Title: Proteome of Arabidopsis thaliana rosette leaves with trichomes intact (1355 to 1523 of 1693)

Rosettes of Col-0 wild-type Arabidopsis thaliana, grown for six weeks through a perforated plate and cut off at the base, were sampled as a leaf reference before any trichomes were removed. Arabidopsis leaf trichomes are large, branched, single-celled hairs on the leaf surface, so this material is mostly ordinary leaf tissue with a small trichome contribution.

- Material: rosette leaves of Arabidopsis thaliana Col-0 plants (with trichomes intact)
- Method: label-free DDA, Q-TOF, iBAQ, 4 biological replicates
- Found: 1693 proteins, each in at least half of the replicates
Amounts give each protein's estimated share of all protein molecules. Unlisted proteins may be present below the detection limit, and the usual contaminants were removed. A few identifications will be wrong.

- MAJ23.90 (AT5g10730/MAJ23_90) [Q93VH5] [39 ppm]
- PUX4 (Plant UBX domain-containing protein 4) [Q8RWU7] [39 ppm]
- AGAL1 (Alpha-galactosidase 1) [Q9FT97] [39 ppm]
- GLX2-4 (Probable hydroxyacylglutathione hydrolase 2, chloroplastic) [Q8LDW8] [39 ppm]
- ND5 (NADH-ubiquinone oxidoreductase chain 5) [P29388] [39 ppm]
- LTA3 (Dihydrolipoyllysine-residue acetyltransferase component 1 of pyruvate dehydrogenase complex, mitochondrial) [Q0WQF7] [39 ppm]
- UGD2 (UDP-glucose 6-dehydrogenase 2) [Q9LIA8] [38 ppm]
- GGR (Heterodimeric geranylgeranyl pyrophosphate synthase small subunit, chloroplastic) [Q39108] [38 ppm]
- PER31 (Peroxidase 31) [Q9LHA7] [38 ppm]
- PDS5C (Sister chromatid cohesion protein PDS5 homolog C) [Q8GUP3] [38 ppm]
- GET3B (ATPase GET3B) [A1L4Y1] [38 ppm, detected in 3 of 4]
- At3g14920 (Peptide-N4-(N-acetyl-beta-glucosaminyl)asparagine amidase A protein) [Q9LKB2] [38 ppm]
- At2g43945 (Cysteine sulfinate desulfinase/cysteine desulfurase and related enzymes) [F4IT21] [38 ppm]
- TPC1 (Two pore calcium channel protein 1) [Q94KI8] [38 ppm]
- DHS2 (Phospho-2-dehydro-3-deoxyheptonate aldolase 2, chloroplastic) [Q00218] [38 ppm]
- At1g74260 (Probable phosphoribosylformylglycinamidine synthase, chloroplastic/mitochondrial) [Q9M8D3] [38 ppm]
- IGPS (Indole-3-glycerol phosphate synthase, chloroplastic) [P49572] [38 ppm, detected in 3 of 4]
- At3g17940 (Aldose 1-epimerase) [Q9LVH6] [37 ppm, detected in 3 of 4]
- BAM2 (Beta-amylase 2, chloroplastic) [O65258] [37 ppm, detected in 3 of 4]
- At4g29680 (Alkaline-phosphatase-like family protein) [Q9SU83] [37 ppm]
- FAH (Fumarylacetoacetase) [Q8RW90] [37 ppm]
- RPT4B/RPT4A (26S proteasome regulatory subunit S10B homolog B) [Q9MAK9] [37 ppm]
- At3g28270 (UPF0496 protein At3g28270) [Q9LHD9] [37 ppm, detected in 3 of 4]
- TOC34 (Translocase of chloroplast 34, chloroplastic) [Q38906] [37 ppm, detected in 3 of 4]
- LPR2 (Multicopper oxidase LPR2) [Q949X9] [37 ppm, detected in 3 of 4]
- At1g62640 (Beta-ketoacyl-[acyl-carrier-protein] synthase III, chloroplastic) [P49243] [37 ppm]
- MIC60 (MICOS complex subunit MIC60, mitochondrial) [Q9ASV5] [36 ppm]
- CHC1 (Clathrin heavy chain 1) [Q0WNJ6] [36 ppm, detected in 3 of 4]
- NMT3 (Phosphoethanolamine N-methyltransferase 3) [Q9C6B9] [36 ppm]
- ASD1 (Alpha-L-arabinofuranosidase 1) [Q9SG80] [36 ppm]
- At2g33210 (Chaperonin CPN60-like 1, mitochondrial) [Q8L7B5] [36 ppm]
- At4g05150 (AT4g05150/C17L7_70) [Q940N7] [36 ppm, detected in 3 of 4]
- HCF173 (Protein HIGH CHLOROPHYLL FLUORESCENCE PHENOTYPE 173, chloroplastic) [Q8W4D6] [36 ppm]
- ACD321 (Alpha-crystallin domain 32.1) [Q208N7] [35 ppm, detected in 3 of 4]
- GAMMACA2 (Gamma carbonic anhydrase 2, mitochondrial) [Q9C6B3] [35 ppm]
- RPN6 (26S proteasome non-ATPase regulatory subunit 11 homolog) [Q9LP45] [35 ppm]
- At1g09620 (Leucine--tRNA ligase, cytoplasmic) [F4I116] [35 ppm]
- CYP84A1 (Cytochrome P450 84A1) [Q42600] [35 ppm]
- AAO (L-ascorbate oxidase) [Q8LPL3] [35 ppm, detected in 3 of 4]
- G6PD1 (Glucose-6-phosphate 1-dehydrogenase 1, chloroplastic) [Q43727] [35 ppm]
- APP2 (Aminopeptidase P2) [Q8RY11] [35 ppm]
- F3H (Naringenin,2-oxoglutarate 3-dioxygenase) [Q9S818] [35 ppm, detected in 3 of 4]
- PLSP1 (Chloroplast processing peptidase) [Q8H0W1] [35 ppm]
- At2g45300 (3-phosphoshikimate 1-carboxyvinyltransferase, chloroplastic) [P05466] [35 ppm, detected in 3 of 4]
- UXS3 (UDP-glucuronic acid decarboxylase 3) [Q9FIE8] [35 ppm, detected in 3 of 4]
- At1g54220 (Dihydrolipoyllysine-residue acetyltransferase component 3 of pyruvate dehydrogenase complex, mitochondrial) [Q5M729] [34 ppm]
- At5g38940 (Germin-like protein subfamily 1 member 11) [Q9FMA8] [34 ppm, detected in 2 of 4]
- STR2 (Thiosulfate/3-mercaptopyruvate sulfurtransferase 2) [Q24JL3] [34 ppm]
- TIF3E1 (Eukaryotic translation initiation factor 3 subunit E) [Q9C5Z3] [34 ppm]
- CYS6 (Cysteine proteinase inhibitor 6) [Q8H0X6] [34 ppm, detected in 3 of 4]
- TAT (Tyrosine aminotransferase) [Q9LVY1] [34 ppm]
- TOL1 (TOM1-like protein 1) [Q9LFL3] [34 ppm]
- At3g13860 (Chaperonin CPN60-like 2, mitochondrial) [Q93ZM7] [34 ppm]
- FIB1/FIB2 (rRNA 2'-O-methyltransferase fibrillarin 1) [Q9FEF8] [34 ppm]
- GGT1 (Glutathione hydrolase 1) [Q8VYW6] [34 ppm]
- PPC1 (Phosphoenolpyruvate carboxylase 1) [Q9MAH0] [34 ppm]
- MPA24.11 (At5g65760) [Q1JPM1] [33 ppm, detected in 2 of 4]
- HISN7 (Bifunctional phosphatase IMPL2, chloroplastic) [Q6NPM8] [33 ppm]
- At2g43590 (Endochitinase At2g43590) [O24658] [33 ppm, detected in 2 of 4]
- At5g13980 (Probable alpha-mannosidase At5g13980) [Q8LPJ3] [33 ppm]
- At4g29120 (Probable 3-hydroxyisobutyrate dehydrogenase-like 1, mitochondrial) [Q9SZE1] [33 ppm]
- LIL3.2 (Light-harvesting complex-like protein 3 isotype 2, chloroplastic) [Q6NKS4] [33 ppm, detected in 3 of 4]
- TSN2 (Ribonuclease TUDOR 2) [Q9FLT0] [33 ppm]
- SPP2 (Probable sucrose-phosphatase 2) [Q9SJ66] [33 ppm, detected in 2 of 4]
- At5g63680 (Pyruvate kinase) [Q9FFP6] [33 ppm]
- AKR2B (Ankyrin repeat domain-containing protein 2B) [Q29Q26] [32 ppm, detected in 2 of 4]
- BXL7 (Probable beta-D-xylosidase 7) [Q9SGZ5] [32 ppm, detected in 3 of 4]
- CYP73A5 (Trans-cinnamate 4-monooxygenase) [P92994] [32 ppm]
- S-ACP-DES5/S-ACP-DES1 (Stearoyl-[acyl-carrier-protein] 9-desaturase 5, chloroplastic) [Q9M879] [32 ppm]
- UGT72B3/UGT72B2 (UDP-glycosyltransferase 72B3) [Q9LNI1] [32 ppm]
- ALDH10A9 (Aminoaldehyde dehydrogenase ALDH10A9, peroxisomal) [Q9STS1] [32 ppm]
- PYRB (Aspartate carbamoyltransferase, chloroplastic) [P49077] [32 ppm, detected in 3 of 4]
- CPK21/CPK15 (Calcium-dependent protein kinase 21) [Q9ZSA2] [32 ppm]
- F15H11.2 (At1g70770) [Q9S791] [32 ppm]
- MSJ1.9 (2-nitropropane dioxygenase-like protein) [Q9FMG0] [32 ppm]
- RABA1F/RABA1C/RABA1D/… (Ras-related protein RABA1f) [Q9FJH0] [32 ppm, detected in 2 of 4]
- GID8 (Protein GID8 homolog) [Q84WK5] [32 ppm, detected in 2 of 4]
- FLA18/FLA15 (Fasciclin-like arabinogalactan protein 18) [Q93W32] [31 ppm]
- HON4 (At3g18035) [Q9LSK7] [31 ppm]
- AAE15 (Long-chain-fatty-acid--[acyl-carrier-protein] ligase AEE15, chloroplastic) [Q8W471] [31 ppm]
- CML13 (Probable calcium-binding protein CML13) [Q94AZ4] [31 ppm, detected in 2 of 4]
- FAB2 (Stearoyl-[acyl-carrier-protein] 9-desaturase 7, chloroplastic) [O22832] [31 ppm]
- DEK3 (DEK domain-containing chromatin-associated protein 3) [Q9SUA1] [31 ppm]
- CLPP6 (ATP-dependent Clp protease proteolytic subunit 6, chloroplastic) [Q9SAA2] [31 ppm]
- IMPA1 (Importin subunit alpha-1) [Q96321] [31 ppm]
- At4g33500 (Probable protein phosphatase 2C 62) [Q93V88] [31 ppm]
- BAG7 (BAG family molecular chaperone regulator 7) [Q9LVA0] [30 ppm, detected in 3 of 4]
- F2A19.140 (AT3g61540/F2A19_140) [Q9M314] [30 ppm]
- At4g10000 (Thioredoxin family protein) [F4JKW0] [30 ppm]
- SHM2 (Serine hydroxymethyltransferase 2, mitochondrial) [Q94C74] [30 ppm]
- SYNC1 (Asparagine--tRNA ligase, cytoplasmic 1) [Q9SW96] [30 ppm]
- SBT4.1 (Subtilisin-like protease SBT4.1) [F4IG09] [30 ppm, detected in 3 of 4]
- SUC2 (Sucrose transport protein SUC2) [Q39231] [30 ppm, detected in 3 of 4]
- OVA3 (Glutamate--tRNA ligase, chloroplastic/mitochondrial) [Q9FEA2] [30 ppm]
- RICE1 (Protein RISC-INTERACTING CLEARING 3'-5' EXORIBONUCLEASE 1) [Q9SF21] [30 ppm, detected in 2 of 4]
- VHA-a2 (V-type proton ATPase subunit a2) [Q9SJT7] [30 ppm]
- At5g02940 (Putative ion channel POLLUX-like 1) [Q8VZM7] [30 ppm]
- THIC (Phosphomethylpyrimidine synthase, chloroplastic) [O82392] [30 ppm]
- RABA1A (Ras-related protein RABA1a) [P28185] [30 ppm, detected in 3 of 4]
- SECA1 (Protein translocase subunit SECA1, chloroplastic) [Q9SYI0] [29 ppm]
- At1g17220 (Translation initiation factor IF-2, chloroplastic) [Q9SHI1] [29 ppm]
- RH3 (DEAD-box ATP-dependent RNA helicase 3, chloroplastic) [Q8L7S8] [29 ppm]
- At1g78915 (Tetratricopeptide repeat (TPR)-like superfamily protein) [F4IBX5] [29 ppm, detected in 3 of 4]
- SELO (Selenoprotein O) [Q8H126] [29 ppm]
- SLP1 (SPFH/Band 7/PHB domain-containing membrane-associated protein family) [Q93VP9] [29 ppm]
- EMB3003 (Dihydrolipoyllysine-residue acetyltransferase component 5 of pyruvate dehydrogenase complex, chloroplastic) [Q9C8P0] [29 ppm]
- AHA11 (ATPase 11, plasma membrane-type) [Q9LV11] [29 ppm]
- SBP1 (Selenium-binding protein 1) [O23264] [29 ppm]
- RABC1 (Ras-related protein RABC1) [O23657] [28 ppm]
- ZDS1 (Zeta-carotene desaturase, chloroplastic/chromoplastic) [Q38893] [28 ppm]
- At2g34040 (Apoptosis inhibitory protein 5 (API5)) [O22957] [28 ppm]
- PKP2 (Plastidial pyruvate kinase 2) [Q9FLW9] [28 ppm]
- ABC1K3 (Protein ACTIVITY OF BC1 COMPLEX KINASE 3, chloroplastic) [Q9MA15] [28 ppm]
- SBE2.1 (1,4-alpha-glucan-branching enzyme 2-1, chloroplastic/amyloplastic) [O23647] [28 ppm]
- RABA2A (Ras-related protein RABA2a) [O04486] [28 ppm]
- GLDH (L-galactono-1,4-lactone dehydrogenase, mitochondrial) [Q9SU56] [28 ppm]
- CDKA-1 (Cyclin-dependent kinase A-1) [P24100] [27 ppm, detected in 3 of 4]
- PFK1 (ATP-dependent 6-phosphofructokinase 1) [Q9M0F9] [27 ppm, detected in 3 of 4]
- MRF3 (MA3 DOMAIN-CONTAINING TRANSLATION REGULATORY FACTOR 3) [Q8W4Q4] [27 ppm]
- PKP1 (Plastidial pyruvate kinase 1, chloroplastic) [Q9LIK0] [27 ppm]
- VHA-B3 (V-type proton ATPase subunit B3) [Q8W4E2] [27 ppm, detected in 2 of 4]
- CHUP1 (Protein CHUP1, chloroplastic) [Q9LI74] [27 ppm]
- OVA7 (Serine--tRNA ligase, chloroplastic/mitochondrial) [Q8RWT8] [27 ppm, detected in 3 of 4]
- MIF21.11 (indole-3-glycerol-phosphate synthase) [Q9LUB2] [27 ppm, detected in 3 of 4]
- TH1 (Thiamine biosynthetic bifunctional enzyme TH1, chloroplastic) [Q5M731] [27 ppm]
- SUS1 (Sucrose synthase 1) [P49040] [27 ppm]
- At3g24170 (Glutathione reductase, cytosolic) [P48641] [27 ppm]
- At5g05200 (Uncharacterized aarF domain-containing protein kinase At5g05200, chloroplastic) [Q9ASX5] [26 ppm]
- MDF20.5 (Isopentenyl-diphosphate delta-isomerase) [Q9FM77] [26 ppm]
- EIF3G1 (Eukaryotic translation initiation factor 3 subunit G) [F4J6A1] [26 ppm, detected in 3 of 4]
- VPS26B/VPS26A (Vacuolar protein sorting-associated protein 26B) [Q9T091] [26 ppm, detected in 2 of 4]
- PLC2 (Phosphoinositide phospholipase C 2) [Q39033] [26 ppm]
- PLGG1 (Plastidal glycolate/glycerate translocator 1, chloroplastic) [Q9FVQ4] [26 ppm]
- RPN1A (26S proteasome non-ATPase regulatory subunit 2 homolog A) [Q9SIV2] [25 ppm, detected in 3 of 4]
- SCPL51 (Serine carboxypeptidase-like 51) [Q67Y83] [25 ppm, detected in 3 of 4]
- At2g29340 (Tropinone reductase homolog At2g29340) [F4IKM1] [25 ppm, detected in 2 of 4]
- At2g40660 (Nucleic acid-binding, OB-fold-like protein) [Q93VB0] [25 ppm, detected in 3 of 4]
- HSP70-4 (Heat shock 70 kDa protein 4) [Q9LHA8] [25 ppm]
- At5g07340 (Calnexin homolog 2) [Q38798] [25 ppm]
- EIF2 (protein-synthesizing GTPase) [O64490] [25 ppm, detected in 3 of 4]
- LACS8 (Long chain acyl-CoA synthetase 8) [Q9SJD4] [25 ppm]
- At5g10920 (Argininosuccinate lyase, chloroplastic) [Q9LEU8] [25 ppm]
- LTL1 (GDSL esterase/lipase LTL1) [Q9M8Y5] [24 ppm, detected in 2 of 4]
- TIF3F1 (Eukaryotic translation initiation factor 3 subunit F) [O04202] [24 ppm, detected in 2 of 4]
- VLN2 (Villin-2) [O81644] [24 ppm]
- XK2 (Xylulose kinase 2) [Q949W8] [24 ppm]
- AKHSDH1 (Bifunctional aspartokinase/homoserine dehydrogenase 1, chloroplastic) [Q9SA18] [24 ppm]
- PAP8 (Probable plastid-lipid-associated protein 8, chloroplastic) [Q941D3] [24 ppm, detected in 3 of 4]
- NODGS (Nodulin/glutamine synthase-like protein) [F4J9A0] [24 ppm]
- At1g27090 (Glycine-rich protein) [Q9LFX8] [24 ppm]
- At5g07830 (Heparanase-like protein 1) [Q9FF10] [24 ppm]
- SQD1 (UDP-sulfoquinovose synthase, chloroplastic) [O48917] [24 ppm]
- At4g24350 (Phosphorylase superfamily protein) [Q94K59] [23 ppm, detected in 3 of 4]
- PICC (Early endosome antigen) [F4ISU2] [23 ppm]
- At4g36945 (PLC-like phosphodiesterases superfamily protein) [F4JQJ7] [23 ppm]
- At3g57050 (Cystathionine beta-lyase, chloroplastic) [P53780] [23 ppm]
- FIP1 (GEM-like protein 1) [Q9SE96] [23 ppm, detected in 2 of 4]
- HLB1 (Protein HLB1) [Q9FHY8] [23 ppm]
- HPCA1 (Leucine-rich repeat receptor protein kinase HPCA1) [Q8GZ99] [23 ppm]
- EMB3004 (Bifunctional 3-dehydroquinate dehydratase/shikimate dehydrogenase, chloroplastic) [Q9SQT8] [23 ppm, detected in 3 of 4]
- RBB1 (A-kinase anchor-like protein) [F4KHD5] [23 ppm]
- CCS (Copper chaperone for superoxide dismutase, chloroplastic/cytosolic) [Q9LD47] [23 ppm]
- SPPA (Serine protease SPPA, chloroplastic) [Q9C9C0] [23 ppm]
- At3g56060 (AT3g56060/F18O21_20) [Q93ZK1] [23 ppm]
- PECT1 (Ethanolamine-phosphate cytidylyltransferase) [Q9ZVI9] [22 ppm, detected in 2 of 4]
- CPFTSY (Cell division protein FtsY homolog, chloroplastic) [O80842] [22 ppm]
- NSF (Vesicle-fusing ATPase) [Q9M0Y8] [22 ppm]
- GGH2 (Gamma-glutamyl hydrolase 2) [O65355] [22 ppm, detected in 3 of 4]
- PRFB1 (Peptide chain release factor PrfB1, chloroplastic) [Q9LVY0] [22 ppm]